## Proteome of LPS-stimulated human monocyte-derived macrophages (GM-CSF) (rows 1–312 of 3440)

CD14-positive monocytes were isolated from blood donors' buffy coats and matured into macrophages over 7 days with GM-CSF. They were then stimulated with bacterial lipopolysaccharide (LPS) for 4 hours. This is the total-protein input that accompanied an organic phase separation (OOPS) experiment designed to identify RNA-binding proteins.

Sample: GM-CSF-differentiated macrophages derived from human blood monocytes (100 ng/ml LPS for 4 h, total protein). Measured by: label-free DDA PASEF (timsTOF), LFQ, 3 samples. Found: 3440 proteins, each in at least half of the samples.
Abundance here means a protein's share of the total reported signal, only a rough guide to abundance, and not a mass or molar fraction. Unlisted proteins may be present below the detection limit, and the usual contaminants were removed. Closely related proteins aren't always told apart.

| Rank | Gene | Accession | Description | Amount (ppm) |
| --- | --- | --- | --- | --- |
| 1 | ACTG1 | P63261 | Actin, cytoplasmic 2 | 39000 |
| 2 | H2BC14/H2BC15/H2BC9/… | Q99879 | Histone H2B type 1-M | 18000 |
| 3 | SERPINB2 | P05120 | Plasminogen activator inhibitor 2 | 18000 |
| 4 | VIM | P08670 | Vimentin | 13000 |
| 5 | FBP1 | P09467 | Fructose-1,6-bisphosphatase 1 | 12000 |
| 6 | GAPDH | P04406 | Glyceraldehyde-3-phosphate dehydrogenase | 12000 |
| 7 | PKM | P14618 | Pyruvate kinase PKM | 11000 |
| 8 | S100A9 | P06702 | Protein S100-A9 | 10000 |
| 9 | H4C1 | P62805 | Histone H4 | 10000 |
| 10 | EEF1A1/EEF1A1P5 | P68104 | Elongation factor 1-alpha 1 | 9600 |
| 11 | H2AC14/H2AC12/H2AC7/… | Q99878 | Histone H2A type 1-J | 9300 |
| 12 | TUBA1B | P68363 | Tubulin alpha-1B chain | 9300 |
| 13 | CAPG | P40121 | Macrophage-capping protein | 6800 |
| 14 | ENO1 | P06733 | Alpha-enolase | 6500 |
| 15 | H3-3A | P84243 | Histone H3.3 | 6500 |
| 16 | PFN1 | P07737 | Profilin-1 | 6400 |
| 17 | LGALS1 | P09382 | Galectin-1 | 6400 |
| 18 | RPS27A/UBA52/UBB/… | P62979 | Ubiquitin-ribosomal protein eS31 fusion protein | 6400 |
| 19 | ANXA2/ANXA2P2 | P07355 | Annexin A2 | 6200 |
| 20 | FTL | P02792 | Ferritin light chain | 5700 |
| 21 | CFL1 | P23528 | Cofilin-1 | 5100 |
| 22 | CTSD | P07339 | Cathepsin D | 4800 |
| 23 | CSTB | P04080 | Cystatin-B | 4800 |
| 24 | LGALS3 | P17931 | Galectin-3 | 4500 |
| 25 | TUBB4B | P68371 | Tubulin beta-4B chain | 4500 |
| 26 | TUBB | P07437 | Tubulin beta chain | 4400 |
| 27 | PGK1 | P00558 | Phosphoglycerate kinase 1 | 4400 |
| 28 | SH3BGRL3 | Q9H299 | SH3 domain-binding glutamic acid-rich-like protein 3 | 4000 |
| 29 | PGD | P52209 | 6-phosphogluconate dehydrogenase, decarboxylating | 3900 |
| 30 | GSN | P06396 | Gelsolin | 3900 |
| 31 | PPIA | P62937 | Peptidyl-prolyl cis-trans isomerase A | 3700 |
| 32 | TKT | P29401 | Transketolase | 3700 |
| 33 | LCP1 | P13796 | Plastin-2 | 3700 |
| 34 | TMSB4X | P62328 | Thymosin beta-4 | 3700 |
| 35 | TPI1 | P60174 | Triosephosphate isomerase | 3600 |
| 36 | CALM3/CALM2/CALM1 | P0DP25 | Calmodulin-3 | 3600 |
| 37 | ANXA5 | P08758 | Annexin A5 | 3500 |
| 38 | PRDX1 | Q06830 | Peroxiredoxin-1 | 3400 |
| 39 | ARHGDIA | P52565 | Rho GDP-dissociation inhibitor 1 | 3300 |
| 40 | ALDOA | P04075 | Fructose-bisphosphate aldolase A | 3300 |
| 41 | S100A8 | P05109 | Protein S100-A8 | 3200 |
| 42 | TMSB10 | P63313 | Thymosin beta-10 | 3200 |
| 43 | ANXA1 | P04083 | Annexin A1 | 3200 |
| 44 | CTSB | P07858 | Cathepsin B | 3200 |
| 45 | TWF2 | Q6IBS0 | Twinfilin-2 | 3100 |
| 46 | HSPA5 | P11021 | Endoplasmic reticulum chaperone BiP | 3100 |
| 47 | HSP90AB1 | P08238 | Heat shock protein HSP 90-beta | 3100 |
| 48 | DBI | P07108 | Acyl-CoA-binding protein | 3000 |
| 49 | PGAM1 | P18669 | Phosphoglycerate mutase 1 | 2900 |
| 50 | MYL6 | P60660 | Myosin light polypeptide 6 | 2900 |
| 51 | FLNA | P21333 | Filamin-A | 2800 |
| 52 | PCMT1 | P22061 | Protein-L-isoaspartate(D-aspartate) O-methyltransferase | 2800 |
| 53 | ARHGDIB | P52566 | Rho GDP-dissociation inhibitor 2 | 2700 |
| 54 | CALR | P27797 | Calreticulin | 2700 |
| 55 | HSPA8 | P11142 | Heat shock cognate 71 kDa protein | 2700 |
| 56 | METAP2 | P50579 | Methionine aminopeptidase 2 | 2700 |
| 57 | ITGB2 | P05107 | Integrin beta-2 | 2600 |
| 58 | CLIC1 | O00299 | Chloride intracellular channel protein 1 | 2600 |
| 59 | GSTP1 | P09211 | Glutathione S-transferase P | 2400 |
| 60 | TXN | P10599 | Thioredoxin | 2400 |
| 61 | H1-4 | P10412 | Histone H1.4 | 2400 |
| 62 | S100A11 | P31949 | Protein S100-A11 | 2300 |
| 63 | SOD2 | P04179 | Superoxide dismutase [Mn], mitochondrial | 2200 |
| 64 | CTSS | P25774 | Cathepsin S | 2200 |
| 65 | ACTR3 | P61158 | Actin-related protein 3 | 2200 |
| 66 | TPM4 | P67936 | Tropomyosin alpha-4 chain | 2100 |
| 67 | ALDOC | P09972 | Fructose-bisphosphate aldolase C | 2100 |
| 68 | LSP1 | P33241 | Lymphocyte-specific protein 1 | 2100 |
| 69 | ATP5F1B | P06576 | ATP synthase F(1) complex subunit beta, mitochondrial | 2100 |
| 70 | PSAP | P07602 | Prosaposin | 2100 |
| 71 | G6PD | P11413 | Glucose-6-phosphate 1-dehydrogenase | 2100 |
| 72 | MSN | P26038 | Moesin | 2100 |
| 73 | MDH1 | P40925 | Malate dehydrogenase, cytoplasmic | 2100 |
| 74 | ACTN1 | P12814 | Alpha-actinin-1 | 2100 |
| 75 | DOCK3/DOCK4 | Q8IZD9 | Dedicator of cytokinesis protein 3 | 2000 |
| 76 | FABP5 | Q01469 | Fatty acid-binding protein 5 | 2000 |
| 77 | HLA-A | P04439 | HLA class I histocompatibility antigen, A alpha chain | 2000 |
| 78 | ACP5 | P13686 | Tartrate-resistant acid phosphatase type 5 | 2000 |
| 79 | PDIA3 | P30101 | Protein disulfide-isomerase A3 | 2000 |
| 80 | S100A6 | P06703 | Protein S100-A6 | 2000 |
| 81 | HSP90AA1 | P07900 | Heat shock protein HSP 90-alpha | 1900 |
| 82 | RPLP1 | P05386 | Large ribosomal subunit protein P1 | 1900 |
| 83 | H3C1/H3-4/H3-5 | P68431 | Histone H3.1 | 1900 |
| 84 | FTH1 | P02794 | Ferritin heavy chain | 1900 |
| 85 | WARS1 | P23381 | Tryptophan--tRNA ligase, cytoplasmic | 1900 |
| 86 | TFRC | P02786 | Transferrin receptor protein 1 | 1900 |
| 87 | TUBB8 | Q3ZCM7 | Tubulin beta-8 chain | 1800 |
| 88 | H1-5 | P16401 | Histone H1.5 | 1800 |
| 89 | P4HB | P07237 | Protein disulfide-isomerase | 1800 |
| 90 | RPLP2 | P05387 | Large ribosomal subunit protein P2 | 1800 |
| 91 | CANX | P27824 | Calnexin | 1700 |
| 92 | MYH9 | P35579 | Myosin-9 | 1700 |
| 93 | NPM1 | P06748 | Nucleophosmin | 1700 |
| 94 | LTA4H | P09960 | Leukotriene A-4 hydrolase | 1700 |
| 95 | CAP1 | Q01518 | Adenylyl cyclase-associated protein 1 | 1700 |
| 96 | ARPC1B | O15143 | Actin-related protein 2/3 complex subunit 1B | 1600 |
| 97 | YWHAZ | P63104 | 14-3-3 protein zeta/delta | 1600 |
| 98 | GDI2 | P50395 | Rab GDP dissociation inhibitor beta | 1600 |
| 99 | H2AX/H2AC1 | P16104 | Histone H2AX | 1600 |
| 100 | HSP90B1 | P14625 | Endoplasmin | 1600 |
| 101 | COG1 | Q8WTW3 | Conserved oligomeric Golgi complex subunit 1 | 1600 |
| 102 | IFI30 | P13284 | Gamma-interferon-inducible lysosomal thiol reductase | 1600 |
| 103 | RPSA | P08865 | Small ribosomal subunit protein uS2 | 1600 |
| 104 | ASAH1 | Q13510 | Acid ceramidase | 1500 |
| 105 | YWHAB | P31946 | 14-3-3 protein beta/alpha | 1500 |
| 106 | GNAI2 | P04899 | Guanine nucleotide-binding protein G(i) subunit alpha-2 | 1500 |
| 107 | TALDO1 | P37837 | Transaldolase | 1500 |
| 108 | B2M | P61769 | Beta-2-microglobulin | 1500 |
| 109 | COTL1 | Q14019 | Coactosin-like protein | 1500 |
| 110 | ARPC3 | O15145 | Actin-related protein 2/3 complex subunit 3 | 1500 |
| 111 | TPM3 | P06753 | Tropomyosin alpha-3 chain | 1500 |
| 112 | HSPB1 | P04792 | Heat shock protein beta-1 | 1400 |
| 113 | H3-7 | Q5TEC6 | Histone H3-7 | 1400 |
| 114 | RNH1 | P13489 | Ribonuclease inhibitor | 1400 |
| 115 | PRDX6 | P30041 | Peroxiredoxin-6 | 1400 |
| 116 | MDH2 | P40926 | Malate dehydrogenase, mitochondrial | 1400 |
| 117 | PDIA6 | Q15084 | Protein disulfide-isomerase A6 | 1400 |
| 118 | AHNAK | Q09666 | Neuroblast differentiation-associated protein AHNAK | 1400 |
| 119 | GSTO1 | P78417 | Glutathione S-transferase omega-1 | 1400 |
| 120 | HLA-DRA | P01903 | HLA class II histocompatibility antigen, DR alpha chain | 1400 |
| 121 | EEF2 | P13639 | Elongation factor 2 | 1300 |
| 122 | ATP6V1B2 | P21281 | V-type proton ATPase subunit B, brain isoform | 1300 |
| 123 | RPS8 | P62241 | Small ribosomal subunit protein eS8 | 1300 |
| 124 | HNRNPA2B1 | P22626 | Heterogeneous nuclear ribonucleoproteins A2/B1 | 1300 |
| 125 | H3C15 | Q71DI3 | Histone H3.2 | 1300 |
| 126 | YWHAE | P62258 | 14-3-3 protein epsilon | 1300 |
| 127 | GPI | P06744 | Glucose-6-phosphate isomerase | 1300 |
| 128 | SQOR | Q9Y6N5 | Sulfide:quinone oxidoreductase, mitochondrial | 1300 |
| 129 | CAPZA1 | P52907 | F-actin-capping protein subunit alpha-1 | 1300 |
| 130 | CORO1C | Q9ULV4 | Coronin-1C | 1200 |
| 131 | RAN | P62826 | GTP-binding nuclear protein Ran | 1200 |
| 132 | RPL9 | P32969 | Large ribosomal subunit protein uL6 | 1200 |
| 133 | IDH1 | O75874 | Isocitrate dehydrogenase [NADP] cytoplasmic | 1200 |
| 134 | CES1 | P23141 | Liver carboxylesterase 1 | 1200 |
| 135 | PPIB | P23284 | Peptidyl-prolyl cis-trans isomerase B | 1200 |
| 136 | HSP90AB2P | Q58FF8 | Putative heat shock protein HSP 90-beta 2 | 1200 |
| 137 | ACAP1 | Q15027 | Arf-GAP with coiled-coil, ANK repeat and PH domain-containing protein 1 | 1200 |
| 138 | FBP2 | O00757 | Fructose-1,6-bisphosphatase isozyme 2 | 1200 |
| 139 | ATP6V1G1 | O75348 | V-type proton ATPase subunit G 1 | 1200 |
| 140 | ATP5PD | O75947 | ATP synthase peripheral stalk subunit d, mitochondrial | 1200 |
| 141 | LDHA | P00338 | L-lactate dehydrogenase A chain | 1200 |
| 142 | ATP6V1A | P38606 | V-type proton ATPase catalytic subunit A | 1200 |
| 143 | CYBA | P13498 | Cytochrome b-245 light chain | 1200 |
| 144 | ATP5F1A | P25705 | ATP synthase F(1) complex subunit alpha, mitochondrial | 1200 |
| 145 | GPX1 | P07203 | Glutathione peroxidase 1 | 1200 |
| 146 | S100A4 | P26447 | Protein S100-A4 | 1200 |
| 147 | HNRNPK | P61978 | Heterogeneous nuclear ribonucleoprotein K | 1200 |
| 148 | RHOA | P61586 | Transforming protein RhoA | 1200 |
| 149 | LASP1 | Q14847 | LIM and SH3 domain protein 1 | 1100 |
| 150 | HNRNPU | Q00839 | Heterogeneous nuclear ribonucleoprotein U | 1100 |
| 151 | SEPTIN7 | Q16181 | Septin-7 | 1100 |
| 152 | ANXA11 | P50995 | Annexin A11 | 1100 |
| 153 | YWHAG | P61981 | 14-3-3 protein gamma | 1100 |
| 154 | ARPC5 | O15511 | Actin-related protein 2/3 complex subunit 5 | 1100 |
| 155 | TXNRD1 | Q16881 | Thioredoxin reductase 1, cytoplasmic | 1100 |
| 156 | HLA-DRB1 | P01911 | HLA class II histocompatibility antigen, DRB1 beta chain | 1100 |
| 157 | RPS12 | P25398 | Small ribosomal subunit protein eS12 | 1100 |
| 158 | RAP1B/RAP1BL | P61224 | Ras-related protein Rap-1b | 1100 |
| 159 | WDR1 | O75083 | WD repeat-containing protein 1 | 1100 |
| 160 | RAC2 | P15153 | Ras-related C3 botulinum toxin substrate 2 | 1100 |
| 161 | EIF4A1 | P60842 | Eukaryotic initiation factor 4A-I | 1100 |
| 162 | GNB2 | P62879 | Guanine nucleotide-binding protein G(I)/G(S)/G(T) subunit beta-2 | 1100 |
| 163 | NME2/NME2P1 | P22392 | Nucleoside diphosphate kinase B | 1100 |
| 164 | CDC42 | P60953 | Cell division control protein 42 homolog | 1100 |
| 165 | TAGLN2 | P37802 | Transgelin-2 | 1100 |
| 166 | CYP27A1 | Q02318 | Sterol 26-hydroxylase, mitochondrial | 1100 |
| 167 | VCP | P55072 | Transitional endoplasmic reticulum ATPase | 1100 |
| 168 | MIF | P14174 | Macrophage migration inhibitory factor | 1100 |
| 169 | MACROH2A1 | O75367 | Core histone macro-H2A.1 | 1100 |
| 170 | HNRNPA1/HNRNPA1L2 | P09651 | Heterogeneous nuclear ribonucleoprotein A1 | 1100 |
| 171 | GPNMB | Q14956 | Transmembrane glycoprotein NMB | 1000 |
| 172 | RPS21 | P63220 | Small ribosomal subunit protein eS21 | 1000 |
| 173 | CORO1A | P31146 | Coronin-1A | 1000 |
| 174 | PEBP1 | P30086 | Phosphatidylethanolamine-binding protein 1 | 1000 |
| 175 | ALDH2 | P05091 | Aldehyde dehydrogenase, mitochondrial | 1000 |
| 176 | STX12 | Q86Y82 | Syntaxin-12 | 1000 |
| 177 | SH3BGRL | O75368 | Adapter SH3BGRL | 1000 |
| 178 | IQGAP1 | P46940 | Ras GTPase-activating-like protein IQGAP1 | 1000 |
| 179 | ZYX | Q15942 | Zyxin | 1000 |
| 180 | ARPC4 | P59998 | Actin-related protein 2/3 complex subunit 4 | 990 |
| 181 | TPP1 | O14773 | Tripeptidyl-peptidase 1 | 990 |
| 182 | SEC22B | O75396 | Vesicle-trafficking protein SEC22b | 980 |
| 183 | TGM2 | P21980 | Protein-glutamine gamma-glutamyltransferase 2 | 980 |
| 184 | RAB7A | P51149 | Ras-related protein Rab-7a | 980 |
| 185 | PHPT1 | Q9NRX4 | 14 kDa phosphohistidine phosphatase | 970 |
| 186 | ACTR2 | P61160 | Actin-related protein 2 | 970 |
| 187 | ERP29 | P30040 | Endoplasmic reticulum resident protein 29 | 970 |
| 188 | HSD17B4 | P51659 | Peroxisomal multifunctional enzyme type 2 | 960 |
| 189 | PRDX3 | P30048 | Thioredoxin-dependent peroxide reductase, mitochondrial | 950 |
| 190 | HSPA9 | P38646 | Stress-70 protein, mitochondrial | 950 |
| 191 | RPS4X | P62701 | Small ribosomal subunit protein eS4, X isoform | 950 |
| 192 | PARK7 | Q99497 | Parkinson disease protein 7 | 950 |
| 193 | GNB1 | P62873 | Guanine nucleotide-binding protein G(I)/G(S)/G(T) subunit beta-1 | 950 |
| 194 | RPL30 | P62888 | Large ribosomal subunit protein eL30 | 950 |
| 195 | TLN1 | Q9Y490 | Talin-1 | 950 |
| 196 | FERMT3 | Q86UX7 | Fermitin family homolog 3 | 950 |
| 197 | HEXB | P07686 | Beta-hexosaminidase subunit beta | 940 |
| 198 | DPYSL2 | Q16555 | Dihydropyrimidinase-related protein 2 | 930 |
| 199 | NUCB1 | Q02818 | Nucleobindin-1 | 930 |
| 200 | PCBP1 | Q15365 | Poly(rC)-binding protein 1 | 920 |
| 201 | ALDH1A1 | P00352 | Aldehyde dehydrogenase 1A1 | 910 |
| 202 | PLEK | P08567 | Pleckstrin | 910 |
| 203 | TYMP | P19971 | Thymidine phosphorylase | 910 |
| 204 | HINT1 | P49773 | Adenosine 5'-monophosphoramidase HINT1 | 910 |
| 205 | GM2A | P17900 | Ganglioside GM2 activator | 900 |
| 206 | RPS20 | P60866 | Small ribosomal subunit protein uS10 | 900 |
| 207 | HADHA | P40939 | Trifunctional enzyme subunit alpha, mitochondrial | 900 |
| 208 | RPS17 | P08708 | Small ribosomal subunit protein eS17 | 890 |
| 209 | MYL12A/MYL12B | P19105 | Myosin regulatory light chain 12A | 890 |
| 210 | H1-2 | P16403 | Histone H1.2 | 890 |
| 211 | TMOD3 | Q9NYL9 | Tropomodulin-3 | 880 |
| 212 | GLRX | P35754 | Glutaredoxin-1 | 880 |
| 213 | FKBP1A | P62942 | Peptidyl-prolyl cis-trans isomerase FKBP1A | 880 |
| 214 | HSPD1 | P10809 | 60 kDa heat shock protein, mitochondrial | 870 |
| 215 | ATP6V1E1 | P36543 | V-type proton ATPase subunit E 1 | 870 |
| 216 | AKR1A1 | P14550 | Aldo-keto reductase family 1 member A1 | 870 |
| 217 | HNRNPD | Q14103 | Heterogeneous nuclear ribonucleoprotein D0 | 860 |
| 218 | VAT1 | Q99536 | Synaptic vesicle membrane protein VAT-1 homolog | 860 |
| 219 | CTSZ | Q9UBR2 | Cathepsin Z | 860 |
| 220 | CA2 | P00918 | Carbonic anhydrase 2 | 850 |
| 221 | RPL23 | P62829 | Large ribosomal subunit protein uL14 | 840 |
| 222 | CLTC | Q00610 | Clathrin heavy chain 1 | 840 |
| 223 | ANXA6 | P08133 | Annexin A6 | 840 |
| 224 | RPS24 | P62847 | Small ribosomal subunit protein eS24 | 840 |
| 225 | MYDGF | Q969H8 | Myeloid-derived growth factor | 830 |
| 226 | RPS15 | P62841 | Small ribosomal subunit protein uS19 | 830 |
| 227 | RPS3 | P23396 | Small ribosomal subunit protein uS3 | 830 |
| 228 | CRABP2 | P29373 | Cellular retinoic acid-binding protein 2 | 820 |
| 229 | HSPA1B/HSPA1A | P0DMV9 | Heat shock 70 kDa protein 1B | 820 |
| 230 | HNRNPH1 | P31943 | Heterogeneous nuclear ribonucleoprotein H | 820 |
| 231 | RPL3 | P39023 | Large ribosomal subunit protein uL3 | 810 |
| 232 | RAB1A | P62820 | Ras-related protein Rab-1A | 800 |
| 233 | RPL22 | P35268 | Large ribosomal subunit protein eL22 | 800 |
| 234 | SLC25A3 | Q00325 | Solute carrier family 25 member 3 | 800 |
| 235 | RPL18 | Q07020 | Large ribosomal subunit protein eL18 | 800 |
| 236 | SLC25A5 | P05141 | ADP/ATP translocase 2 | 800 |
| 237 | RACK1 | P63244 | Small ribosomal subunit protein RACK1 | 790 |
| 238 | HK3 | P52790 | Hexokinase-3 | 790 |
| 239 | RPS16 | P62249 | Small ribosomal subunit protein uS9 | 780 |
| 240 | GSR | P00390 | Glutathione reductase, mitochondrial | 780 |
| 241 | EEF1G | P26641 | Elongation factor 1-gamma | 780 |
| 242 | RPLP0/RPLP0P6 | P05388 | Large ribosomal subunit protein uL10 | 780 |
| 243 | YBX1 | P67809 | Y-box-binding protein 1 | 780 |
| 244 | RPL14 | P50914 | Large ribosomal subunit protein eL14 | 780 |
| 245 | COX5A | P20674 | Cytochrome c oxidase subunit 5A, mitochondrial | 780 |
| 246 | RPL24 | P83731 | Large ribosomal subunit protein eL24 | 770 |
| 247 | UBA1 | P22314 | Ubiquitin-like modifier-activating enzyme 1 | 770 |
| 248 | GAA | P10253 | Lysosomal alpha-glucosidase | 760 |
| 249 | PPT1 | P50897 | Palmitoyl-protein thioesterase 1 | 760 |
| 250 | NPC2 | P61916 | NPC intracellular cholesterol transporter 2 | 750 |
| 251 | HLA-B | P01889 | HLA class I histocompatibility antigen, B alpha chain | 750 |
| 252 | SAMHD1 | Q9Y3Z3 | Deoxynucleoside triphosphate triphosphohydrolase SAMHD1 | 750 |
| 253 | RPL31 | P62899 | Large ribosomal subunit protein eL31 | 750 |
| 254 | RPL21 | P46778 | Large ribosomal subunit protein eL21 | 750 |
| 255 | ARL8B | Q9NVJ2 | ADP-ribosylation factor-like protein 8B | 730 |
| 256 | SERPINB1 | P30740 | Leukocyte elastase inhibitor | 730 |
| 257 | VDAC1 | P21796 | Non-selective voltage-gated ion channel VDAC1 | 730 |
| 258 | RPS5 | P46782 | Small ribosomal subunit protein uS7 | 720 |
| 259 | GMFG | O60234 | Glia maturation factor gamma | 720 |
| 260 | LAP3 | P28838 | Cytosol aminopeptidase | 720 |
| 261 | SND1 | Q7KZF4 | Staphylococcal nuclease domain-containing protein 1 | 720 |
| 262 | ITGAM | P11215 | Integrin alpha-M | 720 |
| 263 | ABRACL | Q9P1F3 | Costars family protein ABRACL | 720 |
| 264 | S100A10 | P60903 | Protein S100-A10 | 720 |
| 265 | RPL32 | P62910 | Large ribosomal subunit protein eL32 | 710 |
| 266 | CCT3 | P49368 | T-complex protein 1 subunit gamma | 710 |
| 267 | VASP | P50552 | Vasodilator-stimulated phosphoprotein | 710 |
| 268 | HSPA6/HSPA7 | P17066 | Heat shock 70 kDa protein 6 | 710 |
| 269 | MRC1 | P22897 | Macrophage mannose receptor 1 | 710 |
| 270 | STIP1 | P31948 | Stress-induced-phosphoprotein 1 | 710 |
| 271 | SNX5 | Q9Y5X3 | Sorting nexin-5 | 710 |
| 272 | IDH2 | P48735 | Isocitrate dehydrogenase [NADP], mitochondrial | 710 |
| 273 | IL1B | P01584 | Interleukin-1 beta | 700 |
| 274 | CHIT1 | Q13231 | Chitotriosidase-1 | 700 |
| 275 | RPS29 | P62273 | Small ribosomal subunit protein uS14 | 690 |
| 276 | EEF1D | P29692 | Elongation factor 1-delta | 690 |
| 277 | RPL11 | P62913 | Large ribosomal subunit protein uL5 | 690 |
| 278 | NCF2 | P19878 | Neutrophil cytosol factor 2 | 680 |
| 279 | CAT | P04040 | Catalase | 680 |
| 280 | RPL27 | P61353 | Large ribosomal subunit protein eL27 | 680 |
| 281 | SUPT16H | Q9Y5B9 | FACT complex subunit SPT16 | 670 |
| 282 | RPL12 | P30050 | Large ribosomal subunit protein uL11 | 670 |
| 283 | PSMB1 | P20618 | Proteasome subunit beta type-1 | 670 |
| 284 | MTPN | P58546 | Myotrophin | 670 |
| 285 | AKR1B1 | P15121 | Aldo-keto reductase family 1 member B1 | 670 |
| 286 | RPS14 | P62263 | Small ribosomal subunit protein uS11 | 670 |
| 287 | RPL7 | P18124 | Large ribosomal subunit protein uL30 | 670 |
| 288 | EIF5A/EIF5AL1/EIF5A2 | P63241 | Eukaryotic translation initiation factor 5A-1 | 660 |
| 289 | BCAP31 | P51572 | B-cell receptor-associated protein 31 | 660 |
| 290 | ACAT2 | Q9BWD1 | Acetyl-CoA acetyltransferase, cytosolic | 660 |
| 291 | CASP1 | P29466 | Caspase-1 | 660 |
| 292 | ARF1 | P84077 | ADP-ribosylation factor 1 | 660 |
| 293 | RPS19 | P39019 | Small ribosomal subunit protein eS19 | 650 |
| 294 | MNDA | P41218 | Myeloid cell nuclear differentiation antigen | 650 |
| 295 | RPS10 | P46783 | Small ribosomal subunit protein eS10 | 650 |
| 296 | HMGA1 | P17096 | High mobility group protein HMG-I/HMG-Y | 640 |
| 297 | RPL10A | P62906 | Large ribosomal subunit protein uL1 | 640 |
| 298 | CTSL | P07711 | Procathepsin L | 640 |
| 299 | EEF1B2 | P24534 | Elongation factor 1-beta | 640 |
| 300 | CDC37 | Q16543 | Hsp90 co-chaperone Cdc37 | 640 |
| 301 | CTSC | P53634 | Dipeptidyl peptidase 1 | 640 |
| 302 | H2AZ2/H2AZ1 | Q71UI9 | Histone H2A.V | 640 |
| 303 | RPL29 | P47914 | Large ribosomal subunit protein eL29 | 640 |
| 304 | H1-3 | P16402 | Histone H1.3 | 630 |
| 305 | PLIN3 | O60664 | Perilipin-3 | 630 |
| 306 | RPL26 | P61254 | Large ribosomal subunit protein uL24 | 630 |
| 307 | ARPC2 | O15144 | Actin-related protein 2/3 complex subunit 2 | 630 |
| 308 | NAP1L1 | P55209 | Nucleosome assembly protein 1-like 1 | 630 |
| 309 | CAPZB | P47756 | F-actin-capping protein subunit beta | 620 |
| 310 | SOD1 | P00441 | Superoxide dismutase [Cu-Zn] | 620 |
| 311 | RAB6A/RAB6B | P20340 | Ras-related protein Rab-6A | 620 |
| 312 | PRKAR1A | P10644 | cAMP-dependent protein kinase type I-alpha regulatory subunit | 620 |

Alongside cytoskeletal proteins, histones and glycolytic enzymes, the abundant proteins include the LPS-inducible SERPINB2, the myeloid alarmins S100A8 and S100A9, macrophage-capping protein, ferritin light chain and lysosomal cathepsins B and D. Together these fit an activated macrophage. The cells come from different donors, so individual variation contributes to the levels.